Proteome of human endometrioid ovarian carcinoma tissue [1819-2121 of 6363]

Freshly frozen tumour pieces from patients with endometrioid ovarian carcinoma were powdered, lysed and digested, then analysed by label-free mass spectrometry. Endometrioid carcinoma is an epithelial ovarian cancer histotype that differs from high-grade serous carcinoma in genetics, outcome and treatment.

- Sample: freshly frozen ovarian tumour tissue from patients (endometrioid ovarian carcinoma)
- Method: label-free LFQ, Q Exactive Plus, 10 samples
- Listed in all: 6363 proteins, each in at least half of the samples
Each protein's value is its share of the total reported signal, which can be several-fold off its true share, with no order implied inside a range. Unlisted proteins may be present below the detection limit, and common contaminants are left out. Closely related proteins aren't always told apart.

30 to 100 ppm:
- ABI1 – Abl interactor 1 [Q8IZP0]
- ACADS – Short-chain specific acyl-CoA dehydrogenase, mitochondrial [P16219]
- ACE – Angiotensin-converting enzyme [P12821]
- ACOT1 – Acyl-coenzyme A thioesterase 1 [Q86TX2]
- ACOX3 – Peroxisomal acyl-coenzyme A oxidase 3 [O15254]
- ACSF2 – Medium-chain acyl-CoA ligase ACSF2, mitochondrial [Q96CM8]
- ACY1 – Aminoacylase-1 [Q03154]
- ADNP – Activity-dependent neuroprotector homeobox protein [Q9H2P0]
- ADPGK – ADP-dependent glucokinase [Q9BRR6]
- AGO2 – Protein argonaute-2 [Q9UKV8]
- AGR3 – Anterior gradient protein 3 [Q8TD06]
- ALDH4A1 – Delta-1-pyrroline-5-carboxylate dehydrogenase, mitochondrial [P30038]
- ALG2 – Alpha-1,3/1,6-mannosyltransferase ALG2 [Q9H553]
- AP1M1 – AP-1 complex subunit mu-1 [Q9BXS5]
- AP3M1 – AP-3 complex subunit mu-1 [Q9Y2T2]
- APP – Amyloid-beta precursor protein [P05067]
- ARHGAP18 – Rho GTPase-activating protein 18 [Q8N392]
- ARMT1 – Damage-control phosphatase ARMT1 [Q9H993]
- ASL – Argininosuccinate lyase [P04424]
- ATOX1 – Copper transport protein ATOX1 [O00244]
- ATP1B3 – Sodium/potassium-transporting ATPase subunit beta-3 [P54709]
- ATP5ME – ATP synthase F(0) complex subunit e, mitochondrial [P56385]
- ATP5MK – ATP synthase F(0) complex subunit k, mitochondrial [Q96IX5]
- ATP6V0D1 – V-type proton ATPase subunit d 1 [P61421]
- ATXN2L – Ataxin-2-like protein [Q8WWM7]
- AZU1 – Azurocidin [P20160]
- BAG6 – Large proline-rich protein BAG6 [P46379]
- BAZ1B – Tyrosine-protein kinase BAZ1B [Q9UIG0]
- BCAM – Basal cell adhesion molecule [P50895]
- BCKDHA – 2-oxoisovalerate dehydrogenase subunit alpha, mitochondrial [P12694]
- BCL2L13 – Bcl-2-like protein 13 [Q9BXK5]
- BLMH – Bleomycin hydrolase [Q13867]
- BOLA2 – BolA-like protein 2 [Q9H3K6]
- BTF3 – Transcription factor BTF3 [P20290]
- CARHSP1 – Calcium-regulated heat-stable protein 1 [Q9Y2V2]
- CARS1 – Cysteine--tRNA ligase, cytoplasmic [P49589]
- CCDC6 – Coiled-coil domain-containing protein 6 [Q16204]
- CD47 – Leukocyte surface antigen CD47 [Q08722]
- CD99 – CD99 antigen [P14209]
- CHCHD2/CHCHD2P9 – Coiled-coil-helix-coiled-coil-helix domain-containing protein 2 [Q9Y6H1]
- CHERP – Calcium homeostasis endoplasmic reticulum protein [Q8IWX8]
- CHORDC1 – Cysteine and histidine-rich domain-containing protein 1 [Q9UHD1]
- CIAPIN1 – Anamorsin [Q6FI81]
- CISD2 – CDGSH iron-sulfur domain-containing protein 2 [Q8N5K1]
- CKMT1A – Creatine kinase U-type, mitochondrial [P12532]
- CNPY3 – Protein canopy homolog 3 [Q9BT09]
- COPS3 – COP9 signalosome complex subunit 3 [Q9UNS2]
- CPPED1 – Serine/threonine-protein phosphatase CPPED1 [Q9BRF8]
- CRKL – Crk-like protein [P46109]
- CTPS1 – CTP synthase 1 [P17812]
- CUL1 – Cullin-1 [Q13616]
- CUL2 – Cullin-2 [Q13617]
- CYBB – NADPH oxidase 2 [P04839]
- DAD1 – Dolichyl-diphosphooligosaccharide--protein glycosyltransferase subunit DAD1 [P61803]
- DAG1 – Dystroglycan 1 [Q14118]
- DARS2 – Aspartate--tRNA ligase, mitochondrial [Q6PI48]
- DDRGK1 – DDRGK domain-containing protein 1 [Q96HY6]
- DDX18 – ATP-dependent RNA helicase DDX18 [Q9NVP1]
- DDX23 – Probable ATP-dependent RNA helicase DDX23 [Q9BUQ8]
- DERA – Deoxyribose-phosphate aldolase [Q9Y315]
- DKK4 – Dickkopf-related protein 4 [Q9UBT3]
- DNMT1 – DNA (cytosine-5)-methyltransferase 1 [P26358]
- DNPH1 – 5-hydroxymethyl-dUMP N-hydrolase [O43598]
- DRG1 – Developmentally-regulated GTP-binding protein 1 [Q9Y295]
- DTX3L – E3 ubiquitin-protein ligase DTX3L [Q8TDB6]
- DTYMK – Thymidylate kinase [P23919]
- DYNLRB1 – Dynein light chain roadblock-type 1 [Q9NP97]
- EEF1E1 – Eukaryotic translation elongation factor 1 epsilon-1 [O43324]
- EIF1AX/EIF1AY – Eukaryotic translation initiation factor 1A, X-chromosomal [P47813]
- EIF2A – Eukaryotic translation initiation factor 2A [Q9BY44]
- ENG – Endoglin [P17813]
- ENOPH1 – Enolase-phosphatase E1 [Q9UHY7]
- ENPP3 – Ectonucleotide pyrophosphatase/phosphodiesterase family member 3 [O14638]
- ERAP2 – Endoplasmic reticulum aminopeptidase 2 [Q6P179]
- ETFDH – Electron transfer flavoprotein-ubiquinone oxidoreductase, mitochondrial [Q16134]
- EXOC2 – Exocyst complex component 2 [Q96KP1]
- F12 – Coagulation factor XII [P00748]
- FABP4 – Fatty acid-binding protein, adipocyte [P15090]
- FAF2 – FAS-associated factor 2 [Q96CS3]
- FAHD1 – Oxaloacetate tautomerase FAHD1, mitochondrial [Q6P587]
- FAHD2A/FAHD2B – Oxaloacetate tautomerase FAHD2A, mitochondrial [Q96GK7]
- FAM136A – Protein FAM136A [Q96C01]
- FBLIM1 – Filamin-binding LIM protein 1 [Q8WUP2]
- FBLN2 – Fibulin-2 [P98095]
- FBN2 – Fibrillin-2 [P35556]
- FEN1 – Flap endonuclease 1 [P39748]
- FIS1 – Mitochondrial fission 1 protein [Q9Y3D6]
- FLAD1 – FAD synthase [Q8NFF5]
- GALM – Galactose mutarotase [Q96C23]
- GBF1 – Golgi-specific brefeldin A-resistance guanine nucleotide exchange factor 1 [Q92538]
- GFM1 – Elongation factor G, mitochondrial [Q96RP9]
- GLTP – Glycolipid transfer protein [Q9NZD2]
- GMPR – GMP reductase 1 [P36959]
- GMPR2 – GMP reductase 2 [Q9P2T1]
- GNPNAT1 – Glucosamine 6-phosphate N-acetyltransferase [Q96EK6]
- GOLGA2 – Golgin subfamily A member 2 [Q08379]
- GPD1L – Glycerol-3-phosphate dehydrogenase 1-like protein [Q8N335]
- GPNMB – Transmembrane glycoprotein NMB [Q14956]
- GSTM1 – Glutathione S-transferase Mu 1 [P09488]
- GTPBP4 – GTP-binding protein 4 [Q9BZE4]
- GYG1 – Glycogenin-1 [P46976]
- GYS1 – Glycogen [starch] synthase, muscle [P13807]
- HAGH – Hydroxyacylglutathione hydrolase, mitochondrial [Q16775]
- HDHD3 – Haloacid dehalogenase-like hydrolase domain-containing protein 3 [Q9BSH5]
- HDHD5 – Haloacid dehalogenase-like hydrolase domain-containing 5 [Q9BXW7]
- HINT2 – Adenosine 5'-monophosphoramidase HINT2 [Q9BX68]
- HIP1 – Huntingtin-interacting protein 1 [O00291]
- HIVEP1 – Zinc finger protein 40 [P15822]
- HK2 – Hexokinase-2 [P52789]
- HMOX2 – Heme oxygenase 2 [P30519]
- HNRNPLL – Heterogeneous nuclear ribonucleoprotein L-like [Q8WVV9]
- HSPA12A – Heat shock 70 kDa protein 12A [O43301]
- HTATSF1 – 17S U2 SnRNP complex component HTATSF1 [O43719]
- IAH1 – Isoamyl acetate-hydrolyzing esterase 1 homolog [Q2TAA2]
- IDH3G – Isocitrate dehydrogenase [NAD] subunit gamma, mitochondrial [P51553]
- IGFBP2 – Insulin-like growth factor-binding protein 2 [P18065]
- IGFBP3 – Insulin-like growth factor-binding protein 3 [P17936]
- IGHV3-30-3 – Immunoglobulin heavy variable 3-30-3 [P0DP02]
- IGHV6-1 – Immunoglobulin heavy variable 6-1 [A0A0B4J1U7]
- IGKV2-28/IGKV2D-28 – Immunoglobulin kappa variable 2-28 [A0A075B6P5]
- IGLV1-47 – Immunoglobulin lambda variable 1-47 [P01700]
- IGLV3-19 – Immunoglobulin lambda variable 3-19 [P01714]
- IGLV3-21 – Immunoglobulin lambda variable 3-21 [P80748]
- INF2 – Inverted formin-2 [Q27J81]
- IRF2BP2 – Interferon regulatory factor 2-binding protein 2 [Q7Z5L9]
- ISYNA1 – Inositol-3-phosphate synthase 1 [Q9NPH2]
- ITGB6 – Integrin beta-6 [P18564]
- ITPR2 – Inositol 1,4,5-trisphosphate-gated calcium channel ITPR2 [Q14571]
- KATNAL2 – Katanin p60 ATPase-containing subunit A-like 2 [Q8IYT4]
- KIF2A – Kinesin-like protein KIF2A [O00139]
- KIFC1 – Kinesin-like protein KIFC1 [Q9BW19]
- LAMTOR1 – Ragulator complex protein LAMTOR1 [Q6IAA8]
- LARP1 – La-related protein 1 [Q6PKG0]
- LBR – Delta(14)-sterol reductase LBR [Q14739]
- LGALS9 – Galectin-9 [O00182]
- LHPP – Phospholysine phosphohistidine inorganic pyrophosphate phosphatase [Q9H008]
- LIN7C – Protein lin-7 homolog C [Q9NUP9]
- LNPEP – Leucyl-cystinyl aminopeptidase [Q9UIQ6]
- LUC7L3 – Luc7-like protein 3 [O95232]
- LXN – Latexin [Q9BS40]
- MAN2A1 – Alpha-mannosidase 2 [Q16706]
- MAP2K2 – Dual specificity mitogen-activated protein kinase kinase 2 [P36507]
- MAP2K6 – Dual specificity mitogen-activated protein kinase kinase 6 [P52564]
- MAVS – Mitochondrial antiviral-signaling protein [Q7Z434]
- MCM4 – DNA replication licensing factor MCM4 [P33991]
- MCM6 – DNA replication licensing factor MCM6 [Q14566]
- MCM7 – DNA replication licensing factor MCM7 [P33993]
- MMP2 – 72 kDa type IV collagenase [P08253]
- MPRIP – Myosin phosphatase Rho-interacting protein [Q6WCQ1]
- MRE11 – Double-strand break repair protein MRE11 [P49959]
- MRI1 – Methylthioribose-1-phosphate isomerase [Q9BV20]
- MRPS22 – Small ribosomal subunit protein mS22 [P82650]
- MTPN – Myotrophin [P58546]
- MTREX – Exosome RNA helicase MTR4 [P42285]
- MTUS1 – Microtubule-associated tumor suppressor 1 [Q9ULD2]
- MUC16 – Mucin-16 [Q8WXI7]
- MYL9 – Myosin regulatory light polypeptide 9 [P24844]
- NAT10 – RNA cytidine acetyltransferase [Q9H0A0]
- NCBP1 – Nuclear cap-binding protein subunit 1 [Q09161]
- NCSTN – Nicastrin [Q92542]
- NDUFA13 – NADH dehydrogenase [ubiquinone] 1 alpha subcomplex subunit 13 [Q9P0J0]
- NDUFA7 – NADH dehydrogenase [ubiquinone] 1 alpha subcomplex subunit 7 [O95182]
- NDUFB10 – NADH dehydrogenase [ubiquinone] 1 beta subcomplex subunit 10 [O96000]
- NDUFB9 – NADH dehydrogenase [ubiquinone] 1 beta subcomplex subunit 9 [Q9Y6M9]
- NDUFS5 – NADH dehydrogenase [ubiquinone] iron-sulfur protein 5 [O43920]
- NDUFV2 – NADH dehydrogenase [ubiquinone] flavoprotein 2, mitochondrial [P19404]
- NFKB1 – Nuclear factor NF-kappa-B p105 subunit [P19838]
- NIBAN1 – Protein Niban 1 [Q9BZQ8]
- NIF3L1 – NIF3-like protein 1 [Q9GZT8]
- NLN – Neurolysin, mitochondrial [Q9BYT8]
- NPLOC4 – Nuclear protein localization protein 4 homolog [Q8TAT6]
- NQO1 – NAD(P)H dehydrogenase [quinone] 1 [P15559]
- NRAS – GTPase NRas [P01111]
- NRDC – Nardilysin [O43847]
- NUDCD1 – NudC domain-containing protein 1 [Q96RS6]
- NUP160 – Nuclear pore complex protein Nup160 [Q12769]
- NUP214 – Nuclear pore complex protein Nup214 [P35658]
- OCIAD1 – OCIA domain-containing protein 1 [Q9NX40]
- OPLAH – 5-oxoprolinase [O14841]
- P3H1 – Prolyl 3-hydroxylase 1 [Q32P28]
- PARP9 – Protein mono-ADP-ribosyltransferase PARP9 [Q8IXQ6]
- PBRM1 – Protein polybromo-1 [Q86U86]
- PCK2 – Phosphoenolpyruvate carboxykinase [GTP], mitochondrial [Q16822]
- PDCD10 – Programmed cell death protein 10 [Q9BUL8]
- PDCD11 – Protein RRP5 homolog [Q14690]
- PDLIM3 – PDZ and LIM domain protein 3 [Q53GG5]
- PELP1 – Proline-, glutamic acid- and leucine-rich protein 1 [Q8IZL8]
- PFKFB2 – 6-phosphofructo-2-kinase/fructose-2,6-bisphosphatase 2 [O60825]
- PFN2 – Profilin-2 [P35080]
- PIP4K2C – Phosphatidylinositol 5-phosphate 4-kinase type-2 gamma [Q8TBX8]
- PLEKHA5 – Pleckstrin homology domain-containing family A member 5 [Q9HAU0]
- PLOD3 – Multifunctional procollagen lysine hydroxylase and glycosyltransferase LH3 [O60568]
- PLPBP – Pyridoxal phosphate homeostasis protein [O94903]
- PLRG1 – Pleiotropic regulator 1 [O43660]
- PLS1 – Plastin-1 [Q14651]
- PMPCB – Mitochondrial-processing peptidase subunit beta [O75439]
- PMVK – Phosphomevalonate kinase [Q15126]
- PNPT1 – Polyribonucleotide nucleotidyltransferase 1, mitochondrial [Q8TCS8]
- PODXL – Podocalyxin [O00592]
- POLR2A – DNA-directed RNA polymerase II subunit RPB1 [P24928]
- PON1 – Serum paraoxonase/arylesterase 1 [P27169]
- PPIL1 – Peptidyl-prolyl cis-trans isomerase-like 1 [Q9Y3C6]
- PPP3CA – Protein phosphatase 3 catalytic subunit alpha [Q08209]
- PPP5C – Serine/threonine-protein phosphatase 5 [P53041]
- PRKAA1 – 5'-AMP-activated protein kinase catalytic subunit alpha-1 [Q13131]
- PROM1 – Prominin-1 [O43490]
- PRPF4 – U4/U6 small nuclear ribonucleoprotein Prp4 [O43172]
- PRPF40A – Pre-mRNA-processing factor 40 homolog A [O75400]
- PRRC1 – Protein PRRC1 [Q96M27]
- PSMB10 – Proteasome subunit beta type-10 [P40306]
- PSMB6 – Proteasome subunit beta type-6 [P28072]
- PSMB9 – Proteasome subunit beta type-9 [P28065]
- PTBP3 – Polypyrimidine tract-binding protein 3 [O95758]
- PTGES2 – Prostaglandin E synthase 2 [Q9H7Z7]
- PTPN1 – Tyrosine-protein phosphatase non-receptor type 1 [P18031]
- PTPN23 – Tyrosine-protein phosphatase non-receptor type 23 [Q9H3S7]
- PUM2 – Pumilio homolog 2 [Q8TB72]
- PURB – Transcriptional regulator protein Pur-beta [Q96QR8]
- PYCR1 – Pyrroline-5-carboxylate reductase 1, mitochondrial [P32322]
- PYCR2 – Pyrroline-5-carboxylate reductase 2 [Q96C36]
- RAB18 – Ras-related protein Rab-18 [Q9NP72]
- RAB25 – Ras-related protein Rab-25 [P57735]
- RAB3GAP2 – Rab3 GTPase-activating protein non-catalytic subunit [Q9H2M9]
- RAB8A – Ras-related protein Rab-8A [P61006]
- RABL6 – Rab-like protein 6 [Q3YEC7]
- RAD21 – Double-strand-break repair protein rad21 homolog [O60216]
- RANBP3 – Ran-binding protein 3 [Q9H6Z4]
- RANGAP1 – Ran GTPase-activating protein 1 [P46060]
- RAVER1 – Ribonucleoprotein PTB-binding 1 [Q8IY67]
- RBM12 – RNA-binding protein 12 [Q9NTZ6]
- RBM47 – RNA-binding protein 47 [A0AV96]
- RDH11 – Retinol dehydrogenase 11 [Q8TC12]
- RER1 – Protein RER1 [O15258]
- RHOT2 – Mitochondrial Rho GTPase 2 [Q8IXI1]
- RPA2 – Replication protein A 32 kDa subunit [P15927]
- RPL39P5/RPL39 – Putative ribosomal protein eL39-like 5 [Q59GN2]
- RPS29 – Small ribosomal subunit protein uS14 [P62273]
- RPS6KA1 – Ribosomal protein S6 kinase alpha-1 [Q15418]
- RRP12 – RRP12-like protein [Q5JTH9]
- RUFY1 – RUN and FYVE domain-containing protein 1 [Q96T51]
- SAP18 – Histone deacetylase complex subunit SAP18 [O00422]
- SART1 – U4/U6.U5 tri-snRNP-associated protein 1 [O43290]
- SBDS – Ribosome maturation protein SBDS [Q9Y3A5]
- SCAMP3 – Secretory carrier-associated membrane protein 3 [O14828]
- SDSL – Serine dehydratase-like [Q96GA7]
- SEC11A – Signal peptidase complex catalytic subunit SEC11A [P67812]
- SEC63 – Translocation protein SEC63 homolog [Q9UGP8]
- SEPTIN10 – Septin-10 [Q9P0V9]
- SERPINA4 – Kallistatin [P29622]
- SERPINA6 – Corticosteroid-binding globulin [P08185]
- SH3PXD2B – SH3 and PX domain-containing protein 2B [A1X283]
- SKIC3 – Superkiller complex protein 3 [Q6PGP7]
- SLC26A2 – Sulfate transporter [P50443]
- SLC2A1 – Solute carrier family 2, facilitated glucose transporter member 1 [P11166]
- SLC34A2 – Sodium-dependent phosphate transport protein 2B [O95436]
- SLIRP – SRA stem-loop-interacting RNA-binding protein, mitochondrial [Q9GZT3]
- SMU1 – WD40 repeat-containing protein SMU1 [Q2TAY7]
- SNRPC – U1 small nuclear ribonucleoprotein C [P09234]
- SNW1 – SNW domain-containing protein 1 [Q13573]
- SOD3 – Extracellular superoxide dismutase [Cu-Zn] [P08294]
- SON – Protein SON [P18583]
- SPCS1 – Signal peptidase complex subunit 1 [Q9Y6A9]
- SRSF10 – Serine/arginine-rich splicing factor 10 [O75494]
- SRSF11 – Serine/arginine-rich splicing factor 11 [Q05519]
- SRSF5 – Serine/arginine-rich splicing factor 5 [Q13243]
- SRSF9 – Serine/arginine-rich splicing factor 9 [Q13242]
- STAT5B – Signal transducer and activator of transcription 5B [P51692]
- STAT6 – Signal transducer and activator of transcription 6 [P42226]
- STK24 – Serine/threonine-protein kinase 24 [Q9Y6E0]
- STRBP – Spermatid perinuclear RNA-binding protein [Q96SI9]
- STX12 – Syntaxin-12 [Q86Y82]
- SUPT5H – Transcription elongation factor SPT5 [O00267]
- SYMPK – Symplekin [Q92797]
- TBL1XR1 – F-box-like/WD repeat-containing protein TBL1XR1 [Q9BZK7]
- TCIRG1 – V-type proton ATPase 116 kDa subunit a 3 [Q13488]
- TCOF1 – Treacle protein [Q13428]
- TFAM – Transcription factor A, mitochondrial [Q00059]
- TMED3 – Transmembrane emp24 domain-containing protein 3 [Q9Y3Q3]
- TMLHE – Trimethyllysine dioxygenase, mitochondrial [Q9NVH6]
- TNPO2 – Transportin-2 [O14787]
- TOMM22 – Mitochondrial import receptor subunit TOM22 homolog [Q9NS69]
- TOMM40 – Mitochondrial import receptor subunit TOM40 homolog [O96008]
- TRIP6 – Thyroid receptor-interacting protein 6 [Q15654]
- TSFM – Elongation factor Ts, mitochondrial [P43897]
- TTC38 – Tetratricopeptide repeat protein 38 [Q5R3I4]
- TUBB2B – Tubulin beta-2B chain [Q9BVA1]
- TXNDC12 – Thioredoxin domain-containing protein 12 [O95881]
- TXNRD2 – Thioredoxin reductase 2, mitochondrial [Q9NNW7]
- UBE3C – Ubiquitin-protein ligase E3C [Q15386]
- UBXN1 – UBX domain-containing protein 1 [Q04323]
- UBXN4 – UBX domain-containing protein 4 [Q92575]
- UCHL5 – Ubiquitin carboxyl-terminal hydrolase isozyme L5 [Q9Y5K5]
- UFC1 – Ubiquitin-fold modifier-conjugating enzyme 1 [Q9Y3C8]
- UNC45A – Protein unc-45 homolog A [Q9H3U1]
- USP39 – Ubiquitin carboxyl-terminal hydrolase 39 [Q53GS9]
- VAC14 – Protein VAC14 homolog [Q08AM6]
- VPS28 – Vacuolar protein sorting-associated protein 28 homolog [Q9UK41]
- VPS45 – Vacuolar protein sorting-associated protein 45 [Q9NRW7]
- VWA5A – von Willebrand factor A domain-containing protein 5A [O00534]
- WASHC5 – WASH complex subunit 5 [Q12768]
- YAP1 – Transcriptional coactivator YAP1 [P46937]
- YKT6 – Synaptobrevin homolog YKT6 [O15498]
- ZRANB2 – Zinc finger Ran-binding domain-containing protein 2 [O95218]